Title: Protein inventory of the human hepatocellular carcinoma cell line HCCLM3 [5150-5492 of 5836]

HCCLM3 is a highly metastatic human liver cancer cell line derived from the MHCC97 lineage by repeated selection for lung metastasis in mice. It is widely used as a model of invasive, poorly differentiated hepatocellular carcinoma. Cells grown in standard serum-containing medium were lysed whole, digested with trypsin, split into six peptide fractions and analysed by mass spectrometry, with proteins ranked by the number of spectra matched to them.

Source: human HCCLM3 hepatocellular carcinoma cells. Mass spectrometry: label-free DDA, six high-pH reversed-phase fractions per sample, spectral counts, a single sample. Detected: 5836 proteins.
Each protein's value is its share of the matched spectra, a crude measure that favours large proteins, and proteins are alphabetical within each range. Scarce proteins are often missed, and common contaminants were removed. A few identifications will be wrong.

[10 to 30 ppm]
AAGAB; ABHD15; ABITRAM; ABLIM3; ACAD10; ACP6; ADCK5; AHDC1; AKAP17A; AKR7A3; ALDH1L2; AMMECR1; AMMECR1L; ANKRD16; AP4E1; APH1A; ARHGEF35; ASXL2; ATP11B.
ATP5F1EP2; B3GLCT; BANF1; BCL2L15; BEND3; BPGM; BUD13; BUD23; CABIN1; CACUL1; CALCOCO1; CAPN15; CASTOR2; CBX1; CDKAL1; CEACAM6; CEBPB; CENPM; CEP170B.
CEP43; CEPT1; CFH; CHCHD6; CISD3; CLASRP; CLDND1; CLGN; CLMP; CNNM3; COMMD10; COMMD8; COQ3; COQ5; COQ9; COX6B1; COX7A2; CRYL1; CSF1.
CSNK1G2; CTSH; CTSS; CWF19L2; DAPK3; DCAF7; DCP2; DCTN6; DDAH1; DDX11; DDX28; DDX60; DHRS13; DHX40; DICER1; DNTTIP1; DPH6; DPM3; DPYD.
DR1; DUS4L; DYM; EBAG9; EDEM1; EEFSEC; ELOVL1; ELOVL5; ELP6; EMC10; ENDOG; ERCC5; EXOSC5; F8A1; FADS2; FAM177A1; FAM219A; FARP2; FARS2.
FASTKD1; FGF2; FGL1; FHIP1B; FOSL1; FOXA2; FOXL2NB; FSIP2; FZD6; GABPB1; GALNT10; GASK1B; GATM; GDAP1; GEM; GLYCTK; GMEB1; GNB1L; GNPTG.
GORAB; GPR107; GUSB; HACL1; HFE; HMMR; HOOK1; HPD; IFRD2; IKBKE; INPP5K; ITM2C; KBTBD11; KCTD9; KDM4A; KHNYN; KIAA0513; KIN; KMT5A.
KRAS; KRT7; LAMA5; LAMTOR2; LRIG3; LRRC57; LZTR1; MAFK; MAGEA3; MAU2; MCM3AP; MED21; MED29; MFSD10; MICAL2; MICOS13; MIGA2; MINDY3; MMP7.
MNAT1; MOB2; MORF4L1; MRGBP; MRPL58; MRPS24; MT-ND1; MTMR10; MTMR11; MUL1; MYLK; NAF1; NAGA; NARF; NBR1; NCBP2; NCBP3; NDUFA5; NDUFS7.
NEMP1; NFIC; NFYA; NIBAN1; NKTR; NMNAT1; NOTCH2; NR2C2AP; NR2F2; NT5DC2; NUBP1; NUDT3; NYAP1; OASL; OFD1; PANK2; PCLO; PCTP; PDK3.
PEF1; PGGT1B; PGS1; PHF21A; PHLDB1; PHLPP1; PHYH; PIGG; PIKFYVE; PIN4; PIP4K2B; PKD2; PMF1; PMM1; PMS1; POT1; PPIC; PPP1CC; PPP2R5C.
PPP3CC; PRKCB; PRXL2C; PSMG3; PTGES; PTGR2; PTGR3; PTK2B; PTP4A1; PTPRE; PTPRG; PURA; PUSL1; QKI; QSOX1; R3HCC1; RAB2B; RAB33B; RAD1.
RASA2; RASA3; RASA4; RBIS; RBL2; REL; RELL1; RFK; RFNG; RHBDF2; RIDA; RIOX1; RNF167; ROR1; RPL36AL; RPP25L; RRAGA; RRM2B; SAMD1.
SAP30; SCAF8; SCAP; SCD; SCFD2; SCRN2; SEL1L3; SERINC1; SH3BP1; SH3D19; SH3PXD2B; SHROOM3; SIK3; SIRT6; SLBP; SLC12A4; SLC19A1; SLC22A3; SLC25A17.
SLC25A40; SLC30A6; SLC35A4; SLFN13; SMAP2; SMIM26; SMPD1; SMYD4; SNX11; SNX30; SREBF1; ST6GAL1; STAMBPL1; STARD7; STARD9; STAT5B; SUDS3; SYNJ2BP; SYS1.
SYT1; TAF4; TAF9; TAPBPL; TBC1D16; TBC1D25; TBC1D8; TCEA2; TEAD4; TFAP4; TGFB2; TGFBI; TJP3; TMED1; TMED8; TMEM127; TMEM181; TMEM248; TMEM259.
TMEM50B; TMEM63A; TMOD1; TNK1; TPST1; TRAPPC2; TRAPPC3; TRIM38; TRUB2; TTC7A; TULP3; TUSC3; UBA7; UBE2E2; UBE2L6; UBE2V2; UBN1; ULK1; USP49.
VPS13B; VRK3; VSIG10L; WDR89; WDSUB1; WLS; WTAP; WWC2; XIRP1; YAF2; YEATS4; YIF1A; YJU2; ZC3H13; ZFC3H1; ZFYVE21; ZNF316; ZNF654; ZNF655.
ZSWIM8.